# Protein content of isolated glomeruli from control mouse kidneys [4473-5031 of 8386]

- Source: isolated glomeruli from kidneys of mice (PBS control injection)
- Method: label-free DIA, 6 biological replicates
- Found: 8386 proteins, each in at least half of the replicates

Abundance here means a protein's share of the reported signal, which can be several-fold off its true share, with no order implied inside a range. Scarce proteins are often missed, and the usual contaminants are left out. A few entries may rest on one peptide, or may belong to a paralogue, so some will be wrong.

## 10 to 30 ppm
- Aaas – Aladin
- Abhd17a – Alpha/beta hydrolase domain-containing protein 17A
- Abhd6 – Monoacylglycerol lipase ABHD6
- Acnat2 – Acyl-coenzyme A amino acid N-acyltransferase 2
- Adam17 – Disintegrin and metalloproteinase domain-containing protein 17
- Adamts5 – A disintegrin and metalloproteinase with thrombospondin motifs 5
- Adgrl4 – Adhesion G protein-coupled receptor L4
- Adipoq – Adiponectin
- Adprh – ADP-ribosylhydrolase ARH1
- Afg2a – ATPase family gene 2 protein homolog A
- Agpat5 – 1-acyl-sn-glycerol-3-phosphate acyltransferase epsilon
- Ahsg – Alpha-2-HS-glycoprotein
- Aldh1a7 – Aldehyde dehydrogenase, cytosolic 1
- Ankrd40 – Ankyrin repeat domain-containing protein 40
- Ap3s1 – AP-3 complex subunit sigma-1
- Arf4 – ADP-ribosylation factor 4
- Arhgef10 – Rho guanine nucleotide exchange factor 10
- Arhgef40 – Rho guanine nucleotide exchange factor 40
- Arid5b – AT-rich interactive domain-containing protein 5B
- Arih1 – E3 ubiquitin-protein ligase ARIH1
- Armc8 – Armadillo repeat-containing protein 8
- Aspn – Asporin
- Atp2c1 – Calcium-transporting ATPase type 2C member 1
- Atpaf1 – ATP synthase mitochondrial F1 complex assembly factor 1
- Atrn – Attractin
- Babam2 – BRISC and BRCA1-A complex member 2
- Baiap2l1 – BAR/IMD domain-containing adapter protein 2-like 1
- Bicd1 – Protein bicaudal D homolog 1
- Bloc1s2 – Biogenesis of lysosome-related organelles complex 1 subunit 2
- Bloc1s4 – Biogenesis of lysosome-related organelles complex 1 subunit 4
- Borcs6 – BLOC-1-related complex subunit 6
- Brd2 – Bromodomain-containing protein 2
- Caap1 – Caspase activity and apoptosis inhibitor 1
- Cars1 – Cysteine--tRNA ligase, cytoplasmic
- Cav2 – Caveolin-2
- Cbl – E3 ubiquitin-protein ligase CBL
- Ccdc86 – Coiled-coil domain-containing protein 86
- Cd151 – CD151 antigen
- Cd44 – CD44 antigen
- Cd55 – Complement decay-accelerating factor, GPI-anchored
- Cdc14a – Dual specificity protein phosphatase CDC14A
- Cdc26 – Anaphase-promoting complex subunit CDC26
- Cdc42bpg – Serine/threonine-protein kinase MRCK gamma
- Cdc42ep2 – Cdc42 effector protein 2
- Cdc42se1 – CDC42 small effector protein 1
- Cdh6 – Cadherin-6
- Cebpb – CCAAT/enhancer-binding protein beta
- Celsr2 – Cadherin EGF LAG seven-pass G-type receptor 2
- Cep43 – Centrosomal protein 43
- Ces1e – Carboxylesterase 1E
- Cetn3 – Centrin-3
- Chd1 – Chromodomain-helicase-DNA-binding protein 1
- Chid1 – Chitinase domain-containing protein 1
- Chkb – Choline/ethanolamine kinase
- Chmp1b1 – Charged multivesicular body protein 1B1
- Chmp6 – Charged multivesicular body protein 6
- Cideb – Lipid transferase CIDEB
- Clcn3 – H(+)/Cl(-) exchange transporter 3
- Clec3b – Tetranectin
- Clns1a – Methylosome subunit pICln
- Cmtr1 – Cap-specific mRNA (nucleoside-2'-O-)-methyltransferase 1
- Cntf – Ciliary neurotrophic factor
- Commd10 – COMM domain-containing protein 10
- Coro1a – Coronin-1A
- Ctdp1 – RNA polymerase II subunit A C-terminal domain phosphatase
- Ctps1 – CTP synthase 1
- Ctsc – Dipeptidyl peptidase 1
- Cxxc5 – CXXC-type zinc finger protein 5
- Cyrib – CYFIP-related Rac1 interactor B
- D8Ertd738e – Leydig cell tumor 10 kDa protein homolog
- Dcaf8 – DDB1- and CUL4-associated factor 8
- Dctn6 – Dynactin subunit 6
- Ddx41 – Probable ATP-dependent RNA helicase DDX41
- Ddx51 – ATP-dependent RNA helicase DDX51
- Dennd1a – DENN domain-containing protein 1A
- Dffa – DNA fragmentation factor subunit alpha
- Dgkz – Diacylglycerol kinase zeta
- Dhx34 – Probable ATP-dependent RNA helicase DHX34
- Dlg3 – Disks large homolog 3
- Dnajc1 – DnaJ homolog subfamily C member 1
- Dnajc12 – DnaJ homolog subfamily C member 12
- Dnajc7 – DnaJ homolog subfamily C member 7
- Dpyd – Dihydropyrimidine dehydrogenase [NADP(+)]
- Drg2 – Developmentally-regulated GTP-binding protein 2
- Dynlt1 – Dynein light chain Tctex-type 1
- Edem3 – ER degradation-enhancing alpha-mannosidase-like protein 3
- Egflam – Pikachurin
- Eif2b3 – NTP_transferase domain-containing protein
- Elmod2 – ELMO domain-containing protein 2
- Eloa – Elongin-A
- Entpd2 – Ectonucleoside triphosphate diphosphohydrolase 2
- Erlin1 – Erlin-1
- Esrp2 – Epithelial splicing regulatory protein 2
- Exosc9 – Exosome complex component RRP45
- Ezh1 – Histone-lysine N-methyltransferase EZH1
- Fabp1 – Fatty acid-binding protein, liver
- Fam135a – Protein FAM135A
- Fam8a1 – RDD domain-containing protein
- Fcsk – L-fucose kinase
- Fn3krp – Ketosamine-3-kinase
- G6pc3 – Glucose-6-phosphatase 3
- Gas6 – Growth arrest-specific protein 6
- Ggps1 – Geranylgeranyl pyrophosphate synthase
- Ghr – Growth hormone receptor
- Gid8 – Glucose-induced degradation protein 8 homolog
- Gmds – GDP-mannose 4,6 dehydratase
- Golga1 – Golgin subfamily A member 1
- Golph3 – Golgi phosphoprotein 3
- Gpaa1 – GPI-anchor transamidase component GPAA1
- Gpr39 – G-protein coupled receptor 39
- Gtf2a2 – Transcription initiation factor IIA subunit 2
- Gtf2f1 – General transcription factor IIF subunit 1
- Gtf2f2 – General transcription factor IIF subunit 2
- Gtpbp8 – GTP-binding protein 8
- Gucy1b1 – Guanylate cyclase soluble subunit beta-1
- Habp2 – Factor VII-activating protease
- Hdac3 – Histone deacetylase 3
- Hddc2 – 5'-deoxynucleotidase HDDC2
- Hectd3 – E3 ubiquitin-protein ligase HECTD3
- Hexa – Beta-hexosaminidase subunit alpha
- Hkdc1 – Hexokinase HKDC1
- Hmgcs1 – Hydroxymethylglutaryl-CoA synthase, cytoplasmic
- Idnk – Probable gluconokinase
- Igfbp2 – Insulin-like growth factor-binding protein 2
- Ighg3 – Ig gamma-3 chain C region
- Igkv4-70 – Ig-like domain-containing protein
- Igkv9-120 – Immunoglobulin kappa chain variable 9-120
- Igsf11 – Immunoglobulin superfamily member 11
- Igtp – Immunity-related GTPase family M protein 3
- Il10rb – Interleukin-10 receptor subunit beta
- Imp4 – U3 small nucleolar ribonucleoprotein protein IMP4
- Inpp5a – Inositol polyphosphate-5-phosphatase A
- Insl3 – Insulin-like 3
- Ints1 – Integrator complex subunit 1
- Ipo5 – Importin-5
- Itgb4 – Integrin beta-4
- Itprip – Inositol 1,4,5-trisphosphate receptor-interacting protein
- Kcnj5 – G protein-activated inward rectifier potassium channel 4
- Kif12 – Kinesin-like protein KIF12
- Kif16b – Kinesin-like protein KIF16B
- Kif21a – Kinesin-like protein KIF21A
- Klf13 – Krueppel-like factor 13
- Krr1 – KRR1 small subunit processome component homolog
- L3hypdh – Trans-L-3-hydroxyproline dehydratase
- Ldah – Lipid droplet-associated hydrolase
- Lmf1 – Lipase maturation factor 1
- Maea – E3 ubiquitin-protein transferase MAEA
- Magi1 – Membrane-associated guanylate kinase, WW and PDZ domain-containing protein 1
- Magi3 – Membrane-associated guanylate kinase, WW and PDZ domain-containing protein 3
- Map4k4 – Mitogen-activated protein kinase kinase kinase kinase 4
- Masp1 – Mannan-binding lectin serine protease 1
- Mboat7 – Membrane-bound acylglycerophosphatidylinositol O-acyltransferase MBOAT7
- Mcm5 – DNA replication licensing factor MCM5
- Med19 – Mediator of RNA polymerase II transcription subunit 19
- Mepce – 7SK snRNA methylphosphate capping enzyme
- Mgat1 – Alpha-1,3-mannosyl-glycoprotein 2-beta-N-acetylglucosaminyltransferase
- Mgst3 – Glutathione S-transferase 3, mitochondrial
- Micu1 – Calcium uptake protein 1, mitochondrial
- Mocs2 – Molybdopterin synthase catalytic subunit
- Mphosph10 – U3 small nucleolar ribonucleoprotein protein MPP10
- Mpnd – MPN domain-containing protein
- Mrto4 – mRNA turnover protein 4 homolog
- Msl1 – Male-specific lethal 1 homolog
- Mtif2 – Translation initiation factor IF-2, mitochondrial
- Mtnd1 – NADH-ubiquinone oxidoreductase chain 1
- Mttp – Microsomal triglyceride transfer protein large subunit
- Mul1 – Mitochondrial ubiquitin ligase activator of NFKB 1
- Mvd – Diphosphomevalonate decarboxylase
- Mxra8 – Matrix remodeling-associated protein 8
- Naa10 – N-alpha-acetyltransferase 10
- Nabp2 – SOSS complex subunit B1
- Nat8 – N-acetyltransferase 8
- Ncoa1 – Nuclear receptor coactivator 1
- Ndrg2 – Protein NDRG2
- Ndufa4l2 – NADH dehydrogenase [ubiquinone] 1 alpha subcomplex subunit 4-like 2
- Nfic – Nuclear factor 1 C-type
- Nfkb2 – Nuclear factor NF-kappa-B p100 subunit
- Nfya – Nuclear transcription factor Y subunit alpha
- Ngly1 – Peptide-N(4)-(N-acetyl-beta-glucosaminyl)asparagine amidase
- Nhp2 – H/ACA ribonucleoprotein complex subunit 2
- Nif3l1 – NIF3-like protein 1
- Nktr – NK-tumor recognition protein
- Nol6 – Nucleolar protein 6
- Nop9 – Nucleolar protein 9
- Nosip – Nitric oxide synthase-interacting protein
- Nqo2 – Ribosyldihydronicotinamide dehydrogenase [quinone]
- Nr2c2 – Nuclear receptor subfamily 2 group C member 2
- Nr2f2 – COUP transcription factor 2
- Nradd – Death domain-containing membrane protein NRADD
- Nrdc – Nardilysin
- Nup160 – Nuclear pore complex protein Nup160
- Ogfod3 – 2-oxoglutarate and iron-dependent oxygenase domain-containing protein 3
- Osgep – tRNA N6-adenosine threonylcarbamoyltransferase
- Ostc – Oligosaccharyltransferase complex subunit OSTC
- Oxnad1 – Oxidoreductase NAD-binding domain-containing protein 1
- Pacs2 – Phosphofurin acidic cluster sorting protein 2
- Paip1 – Polyadenylate-binding protein-interacting protein 1
- Pak4 – Serine/threonine-protein kinase PAK 4
- Pax8 – Paired box protein Pax-8
- Pbx1 – Pre-B-cell leukemia transcription factor 1
- Pcid2 – PCI domain-containing protein 2
- Pcsk1n – ProSAAS
- Pde2a – cGMP-dependent 3',5'-cyclic phosphodiesterase
- Pde5a – cGMP-specific 3',5'-cyclic phosphodiesterase
- Pdlim1 – PDZ and LIM domain protein 1
- Pex10 – Peroxisome biogenesis factor 10
- Phc3 – Polyhomeotic-like protein 3
- Phf3 – PHD finger protein 3
- Phf6 – PHD finger protein 6
- Phip – PH-interacting protein
- Pigk – GPI-anchor transamidase
- Pigr – Polymeric immunoglobulin receptor
- Pitpnm2 – Membrane-associated phosphatidylinositol transfer protein 2
- Plcd1 – 1-phosphatidylinositol 4,5-bisphosphate phosphodiesterase delta-1
- Plekhh2 – Pleckstrin homology domain-containing family H member 2
- Plod1 – Procollagen-lysine,2-oxoglutarate 5-dioxygenase 1
- Plscr1 – Phospholipid scramblase 1
- Plscr2 – Phospholipid scramblase 2
- Poc5 – Centrosomal protein POC5
- Pofut1 – GDP-fucose protein O-fucosyltransferase 1
- Polr2l – DNA-directed RNA polymerases I, II, and III subunit RPABC5
- Polrmt – DNA-directed RNA polymerase, mitochondrial
- Pop1 – Processing of 1, ribonuclease P/MRP family, (S. cerevisiae)
- Ppbp – SCY domain-containing protein
- Ppil3 – Peptidyl-prolyl cis-trans isomerase-like 3
- Ppm1b – Protein phosphatase 1B
- Ppm1g – Protein phosphatase 1G
- Ppp1r12b – Protein phosphatase 1 regulatory subunit 12B
- Ppp2r5d – Serine/threonine-protein phosphatase 2A 56 kDa regulatory subunit
- Ppp4c – Serine/threonine-protein phosphatase 4 catalytic subunit
- Pros1 – Vitamin K-dependent protein S
- Psmb5 – Proteasome subunit beta type-5
- Ptcd1 – Pentatricopeptide repeat-containing protein 1, mitochondrial
- Ptgfrn – Prostaglandin F2 receptor negative regulator
- Ptgr1 – Prostaglandin reductase 1
- Ptpn1 – Tyrosine-protein phosphatase non-receptor type 1
- Ptprb – Receptor-type tyrosine-protein phosphatase beta
- Ptrhd1 – Putative peptidyl-tRNA hydrolase PTRHD1
- Pus1 – Pseudouridylate synthase 1 homolog
- Rab11fip2 – Rab11 family-interacting protein 2
- Rabggta – Geranylgeranyl transferase type-2 subunit alpha
- Rapgef2 – Rap guanine nucleotide exchange factor 2
- Rbm12 – RNA-binding protein 12
- Rcc2 – Protein RCC2
- Rem1 – GTP-binding protein REM 1
- Retsat – All-trans-retinol 13,14-reductase
- Rfc2 – Replication factor C subunit 2
- Rsrc1 – Serine/Arginine-related protein 53
- Rybp – RING1 and YY1-binding protein
- S100a1 – Protein S100-A1
- S100a16 – Protein S100-A16
- Sap30bp – SAP30-binding protein
- Scaf8 – SR-related and CTD-associated factor 8
- Scoc – Short coiled-coil protein
- Scyl1 – N-terminal kinase-like protein
- Selenop – Selenoprotein P
- Septin5 – Septin-5
- Sestd1 – SEC14 domain and spectrin repeat-containing protein 1
- Sgpl1 – Sphingosine-1-phosphate lyase 1
- Sipa1l3 – Signal-induced proliferation-associated 1-like protein 3
- Sirt3 – NAD-dependent protein deacetylase sirtuin-3
- Slc4a7 – Sodium bicarbonate cotransporter 3
- Slc6a8 – Sodium- and chloride-dependent creatine transporter 1
- Slfn5 – Schlafen family member 5
- Smap – Small acidic protein
- Smap1 – Stromal membrane-associated protein 1
- Smpd4 – Sphingomyelin phosphodiesterase 4
- Snip1 – Smad nuclear-interacting protein 1
- Snx15 – Sorting nexin-15
- Sox13 – Transcription factor SOX-13
- Sparcl1 – SPARC-like protein 1
- Spata13 – Spermatogenesis-associated protein 13
- Spats2l – SPATS2-like protein
- Spg21 – Maspardin
- Sptlc2 – Serine palmitoyltransferase 2
- Srfbp1 – Serum response factor-binding protein 1
- Ssr3 – Translocon-associated protein subunit gamma
- Stard7 – StAR-related lipid transfer protein 7, mitochondrial
- Stim2 – Stromal interaction molecule 2
- Stk38 – Serine/threonine-protein kinase 38
- Ston1 – Stonin-1
- Ston2 – Stonin-2
- Stx2 – Syntaxin-2
- Syne3 – Nesprin-3
- Tacc2 – Transforming acidic coiled-coil-containing protein 2
- Taf7 – Transcription initiation factor TFIID subunit 7
- Taok1 – Serine/threonine-protein kinase TAO1
- Tap2 – Antigen peptide transporter 2
- Tars1 – Threonine--tRNA ligase 1, cytoplasmic
- Tbc1d17 – TBC1 domain family member 17
- Tbcd – Tubulin-specific chaperone D
- Tbxa2r – Thromboxane A2 receptor
- Tcf12 – Transcription factor 12
- Tcn2 – Transcobalamin-2
- Tcp11l2 – T-complex protein 11-like protein 2
- Tecpr1 – Tectonin beta-propeller repeat-containing protein 1
- Tex10 – Testis-expressed protein 10
- Tfcp2 – Alpha-globin transcription factor CP2
- Tfip11 – Tuftelin-interacting protein 11
- Thop1 – Thimet oligopeptidase
- Thsd4 – Thrombospondin type-1 domain-containing protein 4
- Thumpd3 – tRNA (guanine(6)-N(2))-methyltransferase THUMP3
- Tigar – Fructose-2,6-bisphosphatase TIGAR
- Tjap1 – Tight junction-associated protein 1
- Tmem115 – Transmembrane protein 115
- Tmem169 – Transmembrane protein 169
- Tmem63a – Mechanosensitive cation channel TMEM63A
- Tmem72 – Transmembrane protein 72
- Tmlhe – Trimethyllysine dioxygenase, mitochondrial
- Tnrc6b – Trinucleotide repeat-containing gene 6B protein
- Top3b – DNA topoisomerase 3-beta-1
- Tpgs1 – Tubulin polyglutamylase complex subunit 1
- Trim33 – E3 ubiquitin-protein ligase TRIM33
- Trip4 – Activating signal cointegrator 1
- Trmt2a – tRNA (uracil-5-)-methyltransferase homolog A
- Trrap – Transformation/transcription domain-associated protein
- Tsn – Translin
- Tsnax – Translin-associated protein X
- Ttc7b – Tetratricopeptide repeat protein 7B
- Ttyh2 – Protein tweety homolog 2
- Tubgcp6 – Gamma-tubulin complex component 6
- Txnip – Thioredoxin-interacting protein
- Uba3 – NEDD8-activating enzyme E1 catalytic subunit
- Uba5 – Ubiquitin-like modifier-activating enzyme 5
- Uba7 – Ubiquitin-like modifier-activating enzyme 7
- Uchl1 – Ubiquitin carboxyl-terminal hydrolase isozyme L1
- Upf2 – Regulator of nonsense transcripts 2
- Uqcc3 – Ubiquinol-cytochrome-c reductase complex assembly factor 3
- Usp15 – Ubiquitin carboxyl-terminal hydrolase 15
- Uty – Histone demethylase UTY
- Vamp7 – Vesicle-associated membrane protein 7
- Vars2 – Valine--tRNA ligase, mitochondrial
- Vmac – Vimentin-type intermediate filament-associated coiled-coil protein
- Vps37c – Vacuolar protein sorting-associated protein 37C
- Vps72 – Vacuolar protein sorting-associated protein 72 homolog
- Wbp2 – WW domain-binding protein 2
- Wdr46 – WD repeat-containing protein 46
- Wdr7 – WD repeat-containing protein 7
- Wdr82 – WD repeat-containing protein 82
- Wipf1 – WAS/WASL-interacting protein family member 1
- Wipf3 – WAS/WASL-interacting protein family member 3
- Wiz – Protein Wiz
- Wrnip1 – ATPase WRNIP1
- Xdh – Xanthine dehydrogenase/oxidase
- Xirp1 – Xin actin-binding repeat-containing protein 1
- Xrn1 – 5'-3' exoribonuclease 1
- Yars2 – Tyrosine--tRNA ligase, mitochondrial
- Yif1b – Protein YIF1B
- Zc3h7a – Zinc finger CCCH type-containing 7 A
- Zcrb1 – Zinc finger CCHC-type and RNA-binding motif-containing protein 1
- Zfp362 – Zinc finger protein 362
- Zkscan1 – Zinc finger protein with KRAB and SCAN domains 1
- Zmym4 – Zinc finger MYM-type protein 4
- Znf593 – Zinc finger protein 593
- Znf652 – Zinc finger protein 652
- Zranb2 – Zinc finger Ran-binding domain-containing protein 2

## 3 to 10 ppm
- Aatf – Protein AATF
- Abca17 – ATP-binding cassette sub-family A member 17
- Abcc1 – Multidrug resistance-associated protein 1
- Acan – Aggrecan core protein
- Adam15 – Disintegrin and metalloproteinase domain-containing protein 15
- Akap13 – A-kinase anchor protein 13
- Aldh1a1 – Aldehyde dehydrogenase 1A1
- Ankrd26 – Ankyrin repeat domain-containing protein 26
- Arap3 – Arf-GAP with Rho-GAP domain, ANK repeat and PH domain-containing protein 3
- Arfgap1 – ADP-ribosylation factor GTPase-activating protein 1
- Arhgap18 – Rho GTPase-activating protein 18
- Armcx2 – Armadillo repeat-containing X-linked protein 2
- Arpp19 – cAMP-regulated phosphoprotein 19
- Asap1 – Arf-GAP with SH3 domain, ANK repeat and PH domain-containing protein 1
- Atxn1l – Ataxin-1-like
- Bach2 – Transcription regulator protein BACH2
- Bmi1 – Polycomb complex protein BMI-1
- Borcs5 – BLOC-1-related complex subunit 5
- Cad – Multifunctional protein CAD
- Cadm1 – Cell adhesion molecule 1
- Ccl8 – C-C motif chemokine 8
- Cep112 – Centrosomal protein of 112 kDa
- Cep120 – Centrosomal protein of 120 kDa
- Cers5 – Ceramide synthase 5
- Ces2b – Carboxylic ester hydrolase
- Chd8 – Chromodomain-helicase-DNA-binding protein 8
- Cib1 – Calcium and integrin-binding protein 1
- Clcnkb – Chloride channel protein ClC-Kb
- Commd2 – COMM domain-containing protein 2
- Csnk1e – Casein kinase I isoform epsilon
- Cwc27 – Spliceosome-associated protein CWC27 homolog
- Cyba – Cytochrome b-245 light chain
- Cyp2d26 – Cytochrome P450 2D26
- Cyp2s1 – Cytochrome P450 2S1
- Cys1 – Cystin-1
- Dbr1 – Lariat debranching enzyme
- Dip2c – DMAP_binding domain-containing protein
- Dmac2 – Distal membrane-arm assembly complex protein 2
- Dr1 – Protein Dr1
- Dvl1 – Segment polarity protein dishevelled homolog DVL-1
- Efemp1 – EGF-containing fibulin-like extracellular matrix protein 1
- Ehmt2 – Histone-lysine N-methyltransferase EHMT2
- Eif2d – Eukaryotic translation initiation factor 2D
- Eif4e3 – Eukaryotic translation initiation factor 4E type 3
- Eipr1 – EARP and GARP complex-interacting protein 1
- Elac2 – Zinc phosphodiesterase ELAC protein 2
- Elmo1 – Engulfment and cell motility protein 1
- Emc3 – ER membrane protein complex subunit 3
- ENSMUSG00000116563 – Predicted gene, 56451
- Espn – Espin
- Evi5 – Ecotropic viral integration site 5 protein
- Exosc8 – Exosome complex component RRP43
- Fadd – FAS-associated death domain protein
- Fam171a1 – Family with sequence similarity 171, member A1
- Fen1 – Flap endonuclease 1
- Ftcd – Formimidoyltransferase-cyclodeaminase
- Gamt – Guanidinoacetate N-methyltransferase
- Gas7 – Growth arrest-specific protein 7
- Gkap1 – G kinase-anchoring protein 1
- Gmppb – Mannose-1-phosphate guanylyltransferase catalytic subunit beta
- Gpatch1 – G patch domain-containing protein 1
- Gps2 – G protein pathway suppressor 2
- Grb10 – Growth factor receptor-bound protein 10
- Grb7 – Growth factor receptor-bound protein 7
- Gtf2h1 – General transcription factor IIH subunit 1
- Gtf3c2 – General transcription factor 3C polypeptide 2
- Gucy2c – Guanylyl cyclase C
- Haus4 – HAUS augmin-like complex subunit 4
- Heatr5b – HEAT repeat-containing protein 5B
- Hgfac – Hepatocyte growth factor activator serine protease
- Hmga2 – High mobility group protein HMGI-C
- Hmgn5 – High mobility group nucleosome-binding domain-containing protein 5
- Hmox1 – Heme oxygenase 1
- Hspa14 – Heat shock 70 kDa protein 14
- Hspbap1 – HSPB1-associated protein 1
- Htra4 – Serine protease HTRA4
- Ifi204 – Interferon-activable protein 204
- Igfbp3 – Insulin-like growth factor-binding protein 3
- Igkv1-135 – Ig-like domain-containing protein
- Igkv3-7 – Ig-like domain-containing protein
- Igkv9-124 – Ig-like domain-containing protein
- Iglon5 – IgLON family member 5
- Il1rap – Interleukin-1 receptor accessory protein
- Irf2bp1 – Interferon regulatory factor 2-binding protein 1
- Kif3b – Kinesin-like protein KIF3B
- Kpna4 – Importin subunit alpha-3
- Kyat1 – Kynurenine--oxoglutarate transaminase 1
- Lancl1 – Glutathione S-transferase LANCL1
- Lancl2 – LanC-like protein 2
- Lect2 – Leukocyte cell-derived chemotaxin-2
- Lnpk – Endoplasmic reticulum junction formation protein lunapark
- Lpcat1 – Lysophosphatidylcholine acyltransferase 1
- Lrrc40 – Leucine-rich repeat-containing protein 40
- Luc7l3 – Luc7-like protein 3
- Marveld2 – MARVEL domain-containing protein 2
- Meak7 – MTOR-associated protein MEAK7
- Memo1 – Protein MEMO1
- MGI:2138299 – Ashwin
- Mical3 – [F-actin]-monooxygenase MICAL3
- Micos10 – MICOS complex subunit Mic10
- Mmtag2 – Multiple myeloma tumor-associated protein 2 homolog
- Mras – Ras-related protein M-Ras
- Mri1 – Methylthioribose-1-phosphate isomerase
- Mrm3 – rRNA methyltransferase 3, mitochondrial
- Mrpl20 – Large ribosomal subunit protein bL20m
- Msh2 – DNA mismatch repair protein Msh2
- Mtco1 – Cytochrome c oxidase subunit 1
- Mtmr10 – Myotubularin-related protein 10
- Muc1 – Mucin-1
- Nagpa – N-acetylglucosamine-1-phosphodiester alpha-N-acetylglucosaminidase
- Nfatc3 – Nuclear factor of activated T-cells, cytoplasmic 3
- Nfib – Nuclear factor 1 B-type
- Nkiras2 – NF-kappa-B inhibitor-interacting Ras-like protein 2
- Npm3 – Nucleoplasmin-3
- Nt5c2 – Cytosolic purine 5'-nucleotidase
- Nudt7 – Peroxisomal coenzyme A diphosphatase NUDT7
- Orc2 – Origin recognition complex subunit 2
- Ostm1 – Osteopetrosis-associated transmembrane protein 1
- P01915 – H-2 class II histocompatibility antigen, E-D beta chain
- P18528 – Ig heavy chain V region 6.96
- Papola – Poly(A) polymerase alpha
- Pars2 – Probable proline--tRNA ligase, mitochondrial
- Paxbp1 – PAX3- and PAX7-binding protein 1
- Pcdhgb6 – Protocadherin gamma B6
- Pex3 – Peroxisomal biogenesis factor 3
- Pfdn4 – Prefoldin subunit 4
- Phactr2 – Phosphatase and actin regulator
- Phf11 – PHD finger protein 11
- Plaa – Phospholipase A-2-activating protein
- Plcl1 – Inactive phospholipase C-like protein 1
- Plxna1 – Plexin-A1
- Pold3 – DNA polymerase delta subunit 3
- Pou2f1 – POU domain, class 2, transcription factor 1
- Ppme1 – Protein phosphatase methylesterase 1
- Ppp1r10 – Serine/threonine-protein phosphatase 1 regulatory subunit 10
- Ppp1r9a – Protein phosphatase 1, regulatory subunit 9A
- Ppp2r3a – 3222402P14Rik protein
- Ppwd1 – Peptidylprolyl isomerase domain and WD repeat-containing protein 1
- Prep – Prolyl endopeptidase
- Prkag1 – 5'-AMP-activated protein kinase subunit gamma-1
- Prkch – Protein kinase C eta type
- Prpf38a – Pre-mRNA-splicing factor 38A
- Psd3 – PH and SEC7 domain-containing protein 3
- Psen2 – Presenilin-2
- Psmb8 – Proteasome subunit beta type-8
- Ptcd2 – Pentatricopeptide repeat-containing protein 2, mitochondrial
- Ptp4a2 – Protein tyrosine phosphatase type IVA 2
- Ptpro – Receptor-type tyrosine-protein phosphatase O
- Rabep2 – Rab GTPase-binding effector protein 2
- Rabl6 – Rab-like protein 6
- Raf1 – RAF proto-oncogene serine/threonine-protein kinase
- Rb1 – Retinoblastoma-associated protein
- Rbm34 – RNA-binding protein 34
- Rbms2 – RNA-binding motif, single-stranded-interacting protein 2
- Rbsn – Rabenosyn-5
- Rdh10 – Retinol dehydrogenase 10
- Reg3b – Regenerating islet-derived protein 3-beta
- Rgs3 – Regulator of G-protein signaling 3
- Riox1 – Ribosomal oxygenase 1
- Rnf126 – E3 ubiquitin-protein ligase RNF126
- Rp2 – Protein XRP2
- Rpf1 – Ribosome production factor 1
- She – SH2 domain-containing adapter protein E
- Slc5a8 – Sodium-coupled monocarboxylate transporter 1
- Slc9a6 – Sodium/hydrogen exchanger 6
- Smarcd1 – SWI/SNF-related matrix-associated actin-dependent regulator of chromatin subfamily D member 1
- Spag7 – Sperm-associated antigen 7
- Srcap – Snf2-related CREBBP activator protein
- Ss18 – Protein SSXT
- St6galnac3 – Alpha-N-acetylgalactosaminide alpha-2,6-sialyltransferase 3
- Steap2 – Metalloreductase STEAP2
- Suz12 – Polycomb protein Suz12
- Tbc1d5 – TBC1 domain family member 5
- Tbx3 – T-box transcription factor TBX3
- Tex2 – Testis-expressed protein 2
- Tgfbr2 – TGF-beta receptor type-2
- Thbs1 – Thrombospondin-1
- Timm17a – Mitochondrial import inner membrane translocase subunit Tim17-A
- Tmem11 – Transmembrane protein 11, mitochondrial
- Tmem238 – Transmembrane protein 238
- Tmsb15b2 – Thymosin beta
- Trappc10 – Trafficking protein particle complex subunit 10
- Tsc22d2 – TSC22 domain family protein 2
- Tspan14 – Tetraspanin-14
- Tsr2 – Pre-rRNA-processing protein TSR2 homolog
- Txndc15 – Thioredoxin domain-containing protein 15
- Txndc9 – Thioredoxin domain-containing protein 9
- Ube2g2 – Ubiquitin-conjugating enzyme E2 G2
- Ufsp2 – Ufm1-specific protease 2
- Unk – RING finger protein unkempt homolog
- Vma12 – Vacuolar ATPase assembly protein VMA12
- Vps26a – Vacuolar protein sorting-associated protein 26A
- Vwa2 – von Willebrand factor A domain-containing protein 2
- Wdr74 – WD repeat-containing protein 74
- Wdr81 – WD repeat-containing protein 81
- Xrcc5 – X-ray repair cross-complementing protein 5
- Ybx3 – Y-box-binding protein 3
- Ythdf2 – YTH domain-containing family protein 2
- Zdhhc20 – Palmitoyltransferase ZDHHC20
- Zeb2 – Zinc finger E-box-binding homeobox 2
- Zgpat – Zinc finger CCCH-type with G patch domain-containing protein
- Znf592 – Zinc finger protein 592
- Znf771 – Zinc finger protein 771